## CL 18:2_16:1_18:1_18:2

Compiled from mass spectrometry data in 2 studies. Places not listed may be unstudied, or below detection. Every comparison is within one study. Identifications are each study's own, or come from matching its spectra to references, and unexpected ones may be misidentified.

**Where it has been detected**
A549 cells (Homo sapiens)  1 study
LS174T cells (Homo sapiens)  1 study
A375 cells (Homo sapiens)  1 study

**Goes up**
human A375 melanoma cells; vemurafenib-resistant vs parental: 1.6x (n=4)